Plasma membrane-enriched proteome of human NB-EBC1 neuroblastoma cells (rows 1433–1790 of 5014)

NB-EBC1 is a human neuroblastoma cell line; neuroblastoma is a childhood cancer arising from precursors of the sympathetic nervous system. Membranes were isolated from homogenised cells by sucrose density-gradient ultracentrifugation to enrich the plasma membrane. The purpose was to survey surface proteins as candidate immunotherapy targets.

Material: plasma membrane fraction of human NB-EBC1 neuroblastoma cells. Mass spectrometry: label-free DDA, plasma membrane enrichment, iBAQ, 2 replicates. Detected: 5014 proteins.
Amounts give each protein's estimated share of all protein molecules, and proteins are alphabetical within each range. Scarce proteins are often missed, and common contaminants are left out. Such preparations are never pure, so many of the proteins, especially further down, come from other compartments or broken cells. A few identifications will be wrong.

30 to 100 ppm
- AARS1 – Alanine--tRNA ligase, cytoplasmic	annotated in: cytoplasm and nucleus
- ABCA3 – Phospholipid-transporting ATPase ABCA3	annotated in: endosome and multivesicular body membrane
- ABCE1 – ATP-binding cassette sub-family E member 1	annotated in: cytoplasm and mitochondrion
- ABHD13 – Protein ABHD13	annotated in: membrane
- ABHD17A – Alpha/beta hydrolase domain-containing protein 17A	annotated in: cell membrane and endosome membrane
- ACOT8 – Acyl-coenzyme A thioesterase 8	annotated in: peroxisome
- ACP1 – Low molecular weight phosphotyrosine protein phosphatase	annotated in: cytoplasm
- ACSL4 – Long-chain-fatty-acid--CoA ligase 4	annotated in: mitochondrion and peroxisome
- ACTL6A – Actin-like protein 6A	annotated in: nucleus
- ACTR1B – Beta-centractin	annotated in: cytoplasm and cytoskeleton
- ACVR2A – Activin receptor type-2A	annotated in: cell membrane
- ACVR2B – Activin receptor type-2B	annotated in: cell membrane
- ACVRL1 – Activin receptor type-1-like	annotated in: cell membrane
- ADCY6 – Adenylate cyclase type 6	annotated in: cell membrane and cell projection
- ADIPOR1 – Adiponectin receptor protein 1	annotated in: cell membrane
- AGK – Acylglycerol kinase, mitochondrial	annotated in: mitochondrion
- AIMP2 – Aminoacyl tRNA synthase complex-interacting multifunctional protein 2	annotated in: cytoplasm and cytosol
- AK1 – Adenylate kinase isoenzyme 1	annotated in: cytoplasm
- AKAP5 – A-kinase anchor protein 5	annotated in: postsynaptic recycling endosome membrane and cell projection
- ALG12 – Dol-P-Man:Man(7)GlcNAc(2)-PP-Dol alpha-1,6-mannosyltransferase	annotated in: endoplasmic reticulum
- ALG8 – Dolichyl pyrophosphate Glc1Man9GlcNAc2 alpha-1,3-glucosyltransferase	annotated in: endoplasmic reticulum
- ANTXR1 – Anthrax toxin receptor 1	annotated in: cell membrane and cell projection
- ANXA11 – Annexin A11	annotated in: cytoplasm and melanosome
- AP1G1 – AP-1 complex subunit gamma-1	annotated in: Golgi and cytoplasmic vesicle
- AP1M1 – AP-1 complex subunit mu-1	annotated in: Golgi and cytoplasmic vesicle
- APH1A – Gamma-secretase subunit APH-1A	annotated in: endoplasmic reticulum and Golgi
- APOE – Apolipoprotein E	annotated in: secreted and extracellular space
- APP – Amyloid-beta precursor protein	annotated in: cell membrane and membrane
- ARL3 – ADP-ribosylation factor-like protein 3	annotated in: Golgi and cytoplasm
- ARMC10 – Armadillo repeat-containing protein 10	annotated in: endoplasmic reticulum and mitochondrion
- ARPC1B – Actin-related protein 2/3 complex subunit 1B	annotated in: cytoplasm and cytoskeleton
- ARPC5 – Actin-related protein 2/3 complex subunit 5	annotated in: cytoplasm and cytoskeleton
- ARPC5L – Actin-related protein 2/3 complex subunit 5-like protein	annotated in: cytoplasm and cytoskeleton
- ASIC1 – Acid-sensing ion channel 1	annotated in: cell membrane and postsynaptic cell membrane
- ATP5F1C – ATP synthase F(1) complex subunit gamma, mitochondrial	annotated in: mitochondrion
- ATP5F1D – ATP synthase F(1) complex subunit delta, mitochondrial	annotated in: mitochondrion
- B2M – Beta-2-microglobulin	annotated in: secreted and cell surface
- B3GAT3 – Galactosylgalactosylxylosylprotein 3-beta-glucuronosyltransferase 3	annotated in: Golgi
- B4GAT1 – Beta-1,4-glucuronyltransferase 1	annotated in: Golgi
- BAG5 – BAG family molecular chaperone regulator 5
- BAIAP2 – BAR/IMD domain-containing adapter protein 2	annotated in: cytoplasm and membrane
- BCL2L13 – Bcl-2-like protein 13	annotated in: mitochondrion and nucleus
- BLOC1S1 – Biogenesis of lysosome-related organelles complex 1 subunit 1	annotated in: mitochondrion and cytoplasm
- BORCS6 – BLOC-1-related complex subunit 6	annotated in: lysosome
- BUB3 – Mitotic checkpoint protein BUB3	annotated in: nucleus and chromosome
- C1QL1 – C1q-related factor	annotated in: secreted
- C2orf72 – Uncharacterized protein C2orf72
- CAB39 – Calcium-binding protein 39	annotated in: cytoplasm
- CACNG4 – Voltage-dependent calcium channel gamma-4 subunit	annotated in: cell membrane
- CACNG7 – Voltage-dependent calcium channel gamma-7 subunit	annotated in: cell membrane
- CADM4 – Cell adhesion molecule 4	annotated in: membrane
- CAMK2D – Calcium/calmodulin-dependent protein kinase type II subunit delta	annotated in: cell membrane and sarcolemma
- CAMK4 – Calcium/calmodulin-dependent protein kinase type IV	annotated in: cytoplasm and nucleus
- CAPNS1 – Calpain small subunit 1	annotated in: cytoplasm and cell membrane
- CCNYL1 – Cyclin-Y-like protein 1	annotated in: cell membrane
- CD320 – CD320 antigen	annotated in: cell membrane
- CD58 – Lymphocyte function-associated antigen 3	annotated in: cell membrane
- CD99L2 – CD99 antigen-like protein 2	annotated in: cell membrane and cell junction
- CDK1 – Cyclin-dependent kinase 1	annotated in: nucleus and cytoplasm
- CHCHD3 – MICOS complex subunit MIC19	annotated in: mitochondrion and cytoplasm
- CHLSN – Protein cholesin	annotated in: secreted
- CHRM3 – Muscarinic acetylcholine receptor M3	annotated in: cell membrane and postsynaptic cell membrane
- CIAO2B – Cytosolic iron-sulfur assembly component 2B	annotated in: nucleus and cytoplasm
- CISD1 – CDGSH iron-sulfur domain-containing protein 1	annotated in: mitochondrion
- CKMT1A – Creatine kinase U-type, mitochondrial	annotated in: mitochondrion
- CLIC4 – Chloride intracellular channel protein 4	annotated in: cytoplasm and cytoskeleton
- CLN3 – Battenin	annotated in: lysosome and late endosome
- CLN5 – Bis(monoacylglycero)phosphate synthase CLN5	annotated in: lysosome and membrane
- CMPK1 – UMP-CMP kinase	annotated in: nucleus and cytoplasm
- CMTM6 – CKLF-like MARVEL transmembrane domain-containing protein 6	annotated in: cell membrane and early endosome membrane
- CNNM3 – Metal transporter CNNM3	annotated in: cell membrane
- CNPY4 – Protein canopy homolog 4	annotated in: secreted
- CNRIP1 – CB1 cannabinoid receptor-interacting protein 1
- COMMD3 – COMM domain-containing protein 3	annotated in: cytoplasm and nucleus
- COMMD4 – COMM domain-containing protein 4	annotated in: cytoplasm and nucleus
- COMMD8 – COMM domain-containing protein 8	annotated in: cytoplasm and nucleus
- COPA – Coatomer subunit alpha	annotated in: cytoplasm and Golgi
- COPG2 – Coatomer subunit gamma-2	annotated in: cytoplasm and cytosol
- COPS7B – COP9 signalosome complex subunit 7b	annotated in: cytoplasm and nucleus
- COX6C – Cytochrome c oxidase subunit 6C	annotated in: mitochondrion
- CRKL – Crk-like protein
- CSNK2B – Casein kinase II subunit beta	annotated in: nucleus
- CSRP2 – Cysteine and glycine-rich protein 2	annotated in: nucleus
- CTSB – Cathepsin B	annotated in: lysosome and melanosome
- CYB5R1 – NADH-cytochrome b5 reductase 1	annotated in: membrane
- CYBC1 – Cytochrome b-245 chaperone 1	annotated in: endoplasmic reticulum
- DARS1 – Aspartate--tRNA ligase, cytoplasmic	annotated in: cytoplasm and cytosol
- DCBLD2 – Discoidin, CUB and LCCL domain-containing protein 2	annotated in: membrane
- DDC – Aromatic-L-amino-acid decarboxylase
- DESI2 – Deubiquitinase DESI2	annotated in: cytoplasm
- DLL3 – Delta-like protein 3	annotated in: membrane
- DNAJC10 – DnaJ homolog subfamily C member 10	annotated in: endoplasmic reticulum
- DOLPP1 – Dolichyldiphosphatase 1	annotated in: endoplasmic reticulum
- DRG1 – Developmentally-regulated GTP-binding protein 1	annotated in: nucleus and cytoplasm
- DSTN – Destrin
- DUSP3 – Dual specificity protein phosphatase 3	annotated in: nucleus and cytoplasm
- DUT – Deoxyuridine 5'-triphosphate nucleotidohydrolase, mitochondrial	annotated in: nucleus and mitochondrion
- DYNC1LI2 – Cytoplasmic dynein 1 light intermediate chain 2	annotated in: cytoplasm and cytoskeleton
- EBAG9 – Receptor-binding cancer antigen expressed on SiSo cells	annotated in: Golgi
- EFNA5 – Ephrin-A5	annotated in: cell membrane and membrane
- EIF2B1 – Translation initiation factor eIF2B subunit alpha	annotated in: cytoplasm and cytosol
- EIF2B5 – Translation initiation factor eIF2B subunit epsilon	annotated in: cytoplasm and cytosol
- EIF2S3/EIF2S3B – Eukaryotic translation initiation factor 2 subunit 3	annotated in: cytoplasm and cytosol
- EIF3G – Eukaryotic translation initiation factor 3 subunit G	annotated in: cytoplasm and nucleus
- ENPP1 – Ectonucleotide pyrophosphatase/phosphodiesterase family member 1	annotated in: cell membrane and basolateral cell membrane
- EPN1 – Epsin-1	annotated in: cytoplasm and cell membrane
- ERLIN1 – Erlin-1	annotated in: endoplasmic reticulum
- FADD – FAS-associated death domain protein	annotated in: cytoplasm
- FADS1 – Acyl-CoA (8-3)-desaturase	annotated in: endoplasmic reticulum and mitochondrion
- FAR2 – Fatty acyl-CoA reductase 2	annotated in: peroxisome
- FARP2 – FERM, ARHGEF and pleckstrin domain-containing protein 2
- FARSB – Phenylalanine--tRNA ligase beta subunit	annotated in: cytoplasm
- FDPS – Farnesyl pyrophosphate synthase	annotated in: cytoplasm
- FNTA – Protein farnesyltransferase/geranylgeranyltransferase type-1 subunit alpha
- FSD1 – Fibronectin type III and SPRY domain-containing protein 1	annotated in: cytoplasm and cytoskeleton
- FTH1 – Ferritin heavy chain	annotated in: cytoplasm and lysosome
- G6PC3 – Glucose-6-phosphatase 3	annotated in: endoplasmic reticulum
- GAR1 – H/ACA ribonucleoprotein complex subunit 1	annotated in: nucleus and nucleolus
- GET4 – Golgi to ER traffic protein 4 homolog	annotated in: cytoplasm and cytosol
- GGT7 – Glutathione hydrolase 7	annotated in: membrane
- GID8 – Glucose-induced degradation protein 8 homolog	annotated in: cytoplasm and nucleus
- GLIPR2 – Golgi-associated plant pathogenesis-related protein 1	annotated in: Golgi
- GMPS – GMP synthase [glutamine-hydrolyzing]	annotated in: cytoplasm and cytosol
- GNPTG – N-acetylglucosamine-1-phosphotransferase subunit gamma	annotated in: secreted and Golgi
- GON7 – EKC/KEOPS complex subunit GON7	annotated in: nucleus
- GOT1 – Aspartate aminotransferase, cytoplasmic	annotated in: cytoplasm
- GPRC5C – G-protein coupled receptor family C group 5 member C	annotated in: cell membrane and cytoplasmic vesicle membrane
- GRB2 – Growth factor receptor-bound protein 2	annotated in: nucleus and cytoplasm
- GSK3B – Glycogen synthase kinase-3 beta	annotated in: cytoplasm and nucleus
- GSTK1 – Glutathione S-transferase kappa 1	annotated in: peroxisome
- GSTM3 – Glutathione S-transferase Mu 3	annotated in: cytoplasm
- H1-0 – Histone H1.0	annotated in: nucleus and chromosome
- HECTD3 – E3 ubiquitin-protein ligase HECTD3	annotated in: cytoplasm and perinuclear region
- HEXB – Beta-hexosaminidase subunit beta	annotated in: lysosome and cytoplasmic vesicle
- HGSNAT – Heparan-alpha-glucosaminide N-acetyltransferase	annotated in: lysosome
- HINT2 – Adenosine 5'-monophosphoramidase HINT2	annotated in: mitochondrion
- HIP1 – Huntingtin-interacting protein 1	annotated in: cytoplasm and nucleus
- HLA-C – HLA class I histocompatibility antigen, C alpha chain	annotated in: cell membrane and endoplasmic reticulum
- HMGCS1 – Hydroxymethylglutaryl-CoA synthase, cytoplasmic	annotated in: cytoplasm
- HSPA13 – Heat shock 70 kDa protein 13	annotated in: microsome and endoplasmic reticulum
- HSPA6/HSPA7 – Heat shock 70 kDa protein 6
- HSPA9 – Stress-70 protein, mitochondrial	annotated in: mitochondrion and nucleus
- IARS1 – Isoleucine--tRNA ligase, cytoplasmic	annotated in: cytoplasm and cytosol
- IDH2 – Isocitrate dehydrogenase [NADP], mitochondrial	annotated in: mitochondrion
- IFNGR1 – Interferon gamma receptor 1	annotated in: cell membrane
- IFT25 – Intraflagellar transport protein 25 homolog	annotated in: cell projection and cilium
- IGF2 – Insulin-like growth factor 2	annotated in: secreted
- IGFBPL1 – Insulin-like growth factor-binding protein-like 1	annotated in: secreted
- ILF3 – Interleukin enhancer-binding factor 3	annotated in: nucleus and nucleolus
- IMPA1 – Inositol monophosphatase 1	annotated in: cytoplasm
- ISOC1 – Isochorismatase domain-containing protein 1
- ITGA2 – Integrin alpha-2	annotated in: membrane
- KARS1 – Lysine--tRNA ligase	annotated in: cytoplasm and cytosol
- KCNK1 – Potassium channel subfamily K member 1	annotated in: cell membrane and recycling endosome
- KDELR1 – ER lumen protein-retaining receptor 1	annotated in: Golgi and cytoplasmic vesicle
- KPNA4 – Importin subunit alpha-3	annotated in: cytoplasm and nucleus
- LAMP2 – Lysosome-associated membrane glycoprotein 2	annotated in: lysosome and endosome membrane
- LAPTM4B – Lysosomal-associated transmembrane protein 4B	annotated in: endomembrane system and late endosome membrane
- LDLR – Low-density lipoprotein receptor	annotated in: cell membrane and membrane
- LEMD2 – LEM domain-containing protein 2	annotated in: nucleus and cytoplasm
- LGALS8 – Galectin-8	annotated in: cytoplasmic vesicle and cytoplasm
- LPCAT4 – Lysophospholipid acyltransferase LPCAT4	annotated in: endoplasmic reticulum
- LRRC8B – Volume-regulated anion channel subunit LRRC8B	annotated in: cell membrane and endoplasmic reticulum
- LSM1 – U6 snRNA-associated Sm-like protein LSm1	annotated in: cytoplasm and p-body
- LSM8 – U6 snRNA-associated Sm-like protein LSm8	annotated in: nucleus
- LYPLA1 – Acyl-protein thioesterase 1	annotated in: cytoplasm and cell membrane
- MAN2B1 – Lysosomal alpha-mannosidase	annotated in: lysosome
- MANSC1 – MANSC domain-containing protein 1	annotated in: membrane
- MAPRE1 – Microtubule-associated protein RP/EB family member 1	annotated in: cytoplasm and cytoskeleton
- MATR3 – Matrin-3	annotated in: nucleus
- MBOAT7 – Membrane-bound acylglycerophosphatidylinositol O-acyltransferase MBOAT7	annotated in: endoplasmic reticulum
- MCL1 – Induced myeloid leukemia cell differentiation protein Mcl-1	annotated in: membrane and cytoplasm
- MCM4 – DNA replication licensing factor MCM4	annotated in: nucleus and chromosome
- MCM7 – DNA replication licensing factor MCM7	annotated in: nucleus and chromosome
- MELTF – Melanotransferrin	annotated in: cell membrane
- MFAP4 – Microfibril-associated glycoprotein 4	annotated in: secreted and extracellular space
- MFN1 – Mitofusin-1	annotated in: mitochondrion and cytoplasm
- MFSD10 – Major facilitator superfamily domain-containing protein 10	annotated in: nucleus and cell membrane
- MFSD11 – UNC93-like protein MFSD11	annotated in: membrane
- MGRN1 – E3 ubiquitin-protein ligase MGRN1	annotated in: early endosome and cytoplasm
- MGST2 – Microsomal glutathione S-transferase 2	annotated in: endoplasmic reticulum and microsome membrane
- MICOS10 – MICOS complex subunit MIC10	annotated in: mitochondrion
- MIF – Macrophage migration inhibitory factor	annotated in: secreted and cytoplasm
- MMP15 – Matrix metalloproteinase-15	annotated in: membrane
- MOB4 – MOB-like protein phocein	annotated in: cytoplasm and perinuclear region
- MRPL41 – Large ribosomal subunit protein mL41	annotated in: mitochondrion
- MT-ND4 – NADH-ubiquinone oxidoreductase chain 4	annotated in: mitochondrion
- MTAP – S-methyl-5'-thioadenosine phosphorylase	annotated in: cytoplasm and nucleus
- MTARC1 – Mitochondrial amidoxime-reducing component 1	annotated in: mitochondrion and membrane
- MTHFD1 – C-1-tetrahydrofolate synthase, cytoplasmic	annotated in: cytoplasm
- MYDGF – Myeloid-derived growth factor	annotated in: secreted and endoplasmic reticulum
- MYO6 – Unconventional myosin-VI	annotated in: Golgi and nucleus
- NAMPT – Nicotinamide phosphoribosyltransferase	annotated in: nucleus and cytoplasm
- NBR1 – Next to BRCA1 gene 1 protein	annotated in: cytoplasm and cytoplasmic vesicle
- NCALD – Neurocalcin-delta
- NCAPG – Condensin complex subunit 3	annotated in: nucleus and cytoplasm
- NCEH1 – Neutral cholesterol ester hydrolase 1	annotated in: cell membrane and microsome
- NCKAP1 – Nck-associated protein 1	annotated in: cell membrane and cell projection
- NCSTN – Nicastrin	annotated in: membrane and cytoplasmic vesicle membrane
- NDUFA2 – NADH dehydrogenase [ubiquinone] 1 alpha subcomplex subunit 2	annotated in: mitochondrion
- NDUFA6 – NADH dehydrogenase [ubiquinone] 1 alpha subcomplex subunit 6	annotated in: mitochondrion
- NDUFB3 – NADH dehydrogenase [ubiquinone] 1 beta subcomplex subunit 3	annotated in: mitochondrion
- NDUFC2/NDUFC2-KCTD14 – NADH dehydrogenase [ubiquinone] 1 subunit C2	annotated in: mitochondrion
- NDUFV1 – NADH dehydrogenase [ubiquinone] flavoprotein 1, mitochondrial	annotated in: mitochondrion
- NMNAT2 – Nicotinamide/nicotinic acid mononucleotide adenylyltransferase 2	annotated in: Golgi and cytoplasmic vesicle membrane
- NOP56 – Nucleolar protein 56	annotated in: nucleus and nucleolus
- NOP58 – Nucleolar protein 58	annotated in: nucleus and nucleolus
- NPC2 – NPC intracellular cholesterol transporter 2	annotated in: secreted and endoplasmic reticulum
- NT5E – 5'-nucleotidase	annotated in: cell membrane
- NTPCR – Cancer-related nucleoside-triphosphatase
- OLA1 – Obg-like ATPase 1	annotated in: cytoplasm and nucleus
- ORAI1 – Calcium release-activated calcium channel protein 1	annotated in: cell membrane and basolateral cell membrane
- ORMDL1 – ORM1-like protein 1	annotated in: endoplasmic reticulum
- ORMDL3 – ORM1-like protein 3	annotated in: endoplasmic reticulum
- OSTM1 – Osteopetrosis-associated transmembrane protein 1	annotated in: lysosome
- OXSR1 – Serine/threonine-protein kinase OSR1	annotated in: cytoplasm
- PA2G4 – Proliferation-associated protein 2G4	annotated in: cytoplasm and nucleus
- PAGE5 – P antigen family member 5
- PAWR – PRKC apoptosis WT1 regulator protein	annotated in: cytoplasm and nucleus
- PCMT1 – Protein-L-isoaspartate(D-aspartate) O-methyltransferase	annotated in: cytoplasm and cytosol
- PCSK1N – ProSAAS	annotated in: secreted and Golgi
- PDCD10 – Programmed cell death protein 10	annotated in: cytoplasm and Golgi
- PDCD5 – Programmed cell death protein 5
- PEX11B – Peroxisomal membrane protein 11B	annotated in: peroxisome
- PFKP – ATP-dependent 6-phosphofructokinase, platelet type	annotated in: cytoplasm
- PFN2 – Profilin-2	annotated in: cytoplasm and cytoskeleton
- PGAM5 – Serine/threonine-protein phosphatase PGAM5, mitochondrial	annotated in: mitochondrion
- PGAP4 – GPI-N-acetylgalactosamine transferase PGAP4	annotated in: Golgi
- PIGT – GPI-anchor transamidase component PIGT	annotated in: endoplasmic reticulum
- PIGX – GPI alpha-1,4-mannosyltransferase I, stabilizing subunit	annotated in: endoplasmic reticulum
- PLEKHA5 – Pleckstrin homology domain-containing family A member 5	annotated in: cytoplasm
- PLOD1 – Procollagen-lysine,2-oxoglutarate 5-dioxygenase 1	annotated in: rough endoplasmic reticulum membrane
- PLPBP – Pyridoxal phosphate homeostasis protein
- POLR2L – DNA-directed RNA polymerases I, II, and III subunit RPABC5	annotated in: nucleus and nucleolus
- POMK – Protein O-mannose kinase	annotated in: endoplasmic reticulum
- PPA1 – Inorganic pyrophosphatase	annotated in: cytoplasm
- PPP1R7 – Protein phosphatase 1 regulatory subunit 7	annotated in: nucleus
- PPP1R9B – Neurabin-2	annotated in: cytoplasm and cytoskeleton
- PPP3R1 – Calcineurin subunit B type 1	annotated in: cytoplasm and cytosol
- PRKAG1 – 5'-AMP-activated protein kinase subunit gamma-1
- PRMT1 – Protein arginine N-methyltransferase 1	annotated in: nucleus and nucleoplasm
- PRPSAP2 – Phosphoribosyl pyrophosphate synthase-associated protein 2
- PSENEN – Gamma-secretase subunit PEN-2	annotated in: endoplasmic reticulum and Golgi
- PSMA6 – Proteasome subunit alpha type-6	annotated in: cytoplasm and nucleus
- PSMB1 – Proteasome subunit beta type-1	annotated in: cytoplasm and nucleus
- PSMB2 – Proteasome subunit beta type-2	annotated in: cytoplasm and nucleus
- PSMD12 – 26S proteasome non-ATPase regulatory subunit 12
- PSMD14 – 26S proteasome non-ATPase regulatory subunit 14
- PSMD6 – 26S proteasome non-ATPase regulatory subunit 6
- PSMD8 – 26S proteasome non-ATPase regulatory subunit 8
- PSMF1 – Proteasome inhibitor PI31 subunit	annotated in: cytoplasm and endoplasmic reticulum
- PTPRA – Receptor-type tyrosine-protein phosphatase alpha	annotated in: cell membrane and cell junction
- RAB12 – Ras-related protein Rab-12	annotated in: recycling endosome membrane and lysosome
- RAB3B – Ras-related protein Rab-3B	annotated in: cell membrane and Golgi
- RAB6B – Ras-related protein Rab-6B	annotated in: Golgi and endoplasmic reticulum
- RAB6D – Ras-related protein Rab-6D
- RAB8A – Ras-related protein Rab-8A	annotated in: cell membrane and Golgi
- RABL3 – Rab-like protein 3
- RBM8A – RNA-binding protein 8A	annotated in: nucleus and cytoplasm
- RCE1 – CAAX prenyl protease 2	annotated in: endoplasmic reticulum
- RDH14 – Retinol dehydrogenase 14
- REEP4 – Receptor expression-enhancing protein 4	annotated in: endoplasmic reticulum
- RER1 – Protein RER1	annotated in: Golgi
- RETREG2 – Reticulophagy regulator 2	annotated in: endoplasmic reticulum
- RETREG3 – Reticulophagy regulator 3	annotated in: endoplasmic reticulum
- RFC3 – Replication factor C subunit 3	annotated in: nucleus
- RGS19 – Regulator of G-protein signaling 19	annotated in: membrane
- RHOBTB3 – Rho-related BTB domain-containing protein 3	annotated in: Golgi
- RHOT2 – Mitochondrial Rho GTPase 2	annotated in: mitochondrion
- RPS23 – Small ribosomal subunit protein uS12	annotated in: cytoplasm and cytosol
- RPS3A – Small ribosomal subunit protein eS1	annotated in: cytoplasm and nucleus
- RRAS – Ras-related protein R-Ras	annotated in: cell membrane
- RRAS2 – Ras-related protein R-Ras2	annotated in: cell membrane and Golgi
- RRM2 – Ribonucleoside-diphosphate reductase subunit M2	annotated in: cytoplasm and nucleus
- RUNDC3A – RUN domain-containing protein 3A
- SAE1 – SUMO-activating enzyme subunit 1	annotated in: nucleus
- SCPEP1 – Retinoid-inducible serine carboxypeptidase	annotated in: secreted
- SEC11C – Signal peptidase complex catalytic subunit SEC11C	annotated in: endoplasmic reticulum
- SEC22A – Vesicle-trafficking protein SEC22a	annotated in: endoplasmic reticulum
- SEC23B – Protein transport protein Sec23B	annotated in: cytoplasmic vesicle and copii-coated vesicle membrane
- SEC61A1 – Protein transport protein Sec61 subunit alpha isoform 1	annotated in: endoplasmic reticulum
- SEC62 – Translocation protein SEC62	annotated in: endoplasmic reticulum
- SF3B1 – Splicing factor 3B subunit 1	annotated in: nucleus
- SHC1 – SHC-transforming protein 1	annotated in: cytoplasm and cell junction
- SLC16A7 – Monocarboxylate transporter 2	annotated in: cell membrane and basolateral cell membrane
- SLC17A5 – Sialin	annotated in: basolateral cell membrane and cytoplasmic vesicle
- SLC1A1 – Excitatory amino acid transporter 3	annotated in: cell membrane and apical cell membrane
- SLC20A1 – Sodium-dependent phosphate transporter 1	annotated in: cell membrane
- SLC23A2 – Solute carrier family 23 member 2	annotated in: cell membrane
- SLC25A4 – ADP/ATP translocase 1	annotated in: mitochondrion and membrane
- SLC2A3/SLC2A14 – Solute carrier family 2, facilitated glucose transporter member 3	annotated in: cell membrane and perikaryon
- SLC35B2 – Adenosine 3'-phospho 5'-phosphosulfate transporter 1	annotated in: Golgi
- SLC39A11 – Zinc transporter ZIP11	annotated in: cell membrane and nucleus
- SLC52A2 – Solute carrier family 52, riboflavin transporter, member 2	annotated in: cell membrane
- SLIRP – SRA stem-loop-interacting RNA-binding protein, mitochondrial	annotated in: mitochondrion and nucleus
- SMC4 – Structural maintenance of chromosomes protein 4	annotated in: nucleus and cytoplasm
- SMIM13 – Small integral membrane protein 13	annotated in: membrane
- SNAP29 – Synaptosomal-associated protein 29	annotated in: cytoplasm and Golgi
- SNAPIN – SNARE-associated protein Snapin	annotated in: membrane and cytoplasm
- SNTB2 – Beta-2-syntrophin	annotated in: membrane and cytoplasmic vesicle
- SORT1 – Sortilin	annotated in: Golgi and endosome membrane
- SRP54 – Signal recognition particle subunit SRP54	annotated in: nucleus and cytoplasm
- STAM – Signal transducing adapter molecule 1	annotated in: cytoplasm and early endosome membrane
- STEAP3 – Metalloreductase STEAP3	annotated in: endosome membrane
- STK11IP – Serine/threonine-protein kinase 11-interacting protein	annotated in: cytoplasm
- STK39 – STE20/SPS1-related proline-alanine-rich protein kinase	annotated in: cytoplasm and nucleus
- STMN2 – Stathmin-2	annotated in: cytoplasm and perinuclear region
- STMN3 – Stathmin-3	annotated in: Golgi and cell projection
- STX5 – Syntaxin-5	annotated in: endoplasmic reticulum and Golgi
- STXBP2 – Syntaxin-binding protein 2
- SYNGR2 – Synaptogyrin-2	annotated in: cytoplasmic vesicle membrane and cytoplasmic vesicle
- SYPL1 – Synaptophysin-like protein 1	annotated in: cytoplasmic vesicle membrane and melanosome
- TARDBP – TAR DNA-binding protein 43	annotated in: nucleus and cytoplasm
- TBCA – Tubulin-specific chaperone A	annotated in: cytoplasm and cytoskeleton
- TEX264 – Testis-expressed protein 264	annotated in: endoplasmic reticulum and cytoplasmic vesicle
- TH – Tyrosine 3-monooxygenase	annotated in: cytoplasm and perinuclear region
- THSD7A – Thrombospondin type-1 domain-containing protein 7A	annotated in: cell membrane and cell projection
- TIMM23/TIMM23B – Mitochondrial import inner membrane translocase subunit Tim23	annotated in: mitochondrion
- TIMM50 – Mitochondrial import inner membrane translocase subunit TIM50	annotated in: mitochondrion and nucleus
- TM9SF1 – Transmembrane 9 superfamily member 1	annotated in: lysosome and cytoplasmic vesicle
- TMEM104 – Transmembrane protein 104	annotated in: membrane
- TMEM106B – Transmembrane protein 106B	annotated in: late endosome membrane and lysosome
- TMEM120A – Transmembrane protein 120A	annotated in: cell membrane and nucleus
- TMEM14C – Transmembrane protein 14C	annotated in: mitochondrion
- TMEM176B – Transmembrane protein 176B	annotated in: nucleus
- TMEM245 – Transmembrane protein 245	annotated in: membrane
- TMEM268 – Transmembrane protein 268	annotated in: cell membrane
- TMEM35A – Novel acetylcholine receptor chaperone	annotated in: peroxisome and cytoplasmic vesicle
- TNPO1 – Transportin-1	annotated in: cytoplasm and nucleus
- TOLLIP – Toll-interacting protein	annotated in: cytoplasm and endosome
- TOM1 – Target of Myb1 membrane trafficking protein	annotated in: cytoplasm and endosome membrane
- TOR2A – Torsin-2A	annotated in: endoplasmic reticulum
- TPP2 – Tripeptidyl-peptidase 2	annotated in: cytoplasm and nucleus
- TRAPPC3 – Trafficking protein particle complex subunit 3	annotated in: Golgi and endoplasmic reticulum
- TRMT112 – Multifunctional methyltransferase subunit TRM112-like protein	annotated in: nucleus and nucleoplasm
- TSPAN6 – Tetraspanin-6	annotated in: membrane
- TUBG1/TUBG2 – Tubulin gamma-1 chain	annotated in: cytoplasm and cytoskeleton
- TWF1 – Twinfilin-1	annotated in: cytoplasm and cytoskeleton
- TXNDC17 – Thioredoxin domain-containing protein 17	annotated in: cytoplasm
- U2AF2 – Splicing factor U2AF 65 kDa subunit	annotated in: nucleus
- UBA2 – SUMO-activating enzyme subunit 2	annotated in: cytoplasm and nucleus
- UBE2Q1 – Ubiquitin-conjugating enzyme E2 Q1	annotated in: nucleus and cell projection
- UBE2T – Ubiquitin-conjugating enzyme E2 T	annotated in: nucleus
- UBE2V2 – Ubiquitin-conjugating enzyme E2 variant 2
- UNC5C – Netrin receptor UNC5C	annotated in: cell membrane and cell surface
- UQCRB – Cytochrome b-c1 complex subunit 7	annotated in: mitochondrion
- USP46 – Ubiquitin carboxyl-terminal hydrolase 46	annotated in: cytoplasm
- UXS1 – UDP-glucuronic acid decarboxylase 1	annotated in: Golgi
- VEZT – Vezatin	annotated in: cell membrane and cell projection
- VLDLR – Very low-density lipoprotein receptor	annotated in: cell membrane and membrane
- VMA12 – Vacuolar ATPase assembly protein VMA12	annotated in: cytoplasmic vesicle and copi-coated vesicle membrane
- VPS26A – Vacuolar protein sorting-associated protein 26A	annotated in: cytoplasm and endosome membrane
- VPS29 – Vacuolar protein sorting-associated protein 29	annotated in: cytoplasm and membrane
- WARS1 – Tryptophan--tRNA ligase, cytoplasmic	annotated in: cytoplasm
- WASHC4 – WASH complex subunit 4	annotated in: early endosome
- WLS – Protein wntless homolog	annotated in: Golgi and cytoplasmic vesicle membrane
- YIPF6 – Protein YIPF6	annotated in: Golgi
- ZDHHC3 – Palmitoyltransferase ZDHHC3	annotated in: Golgi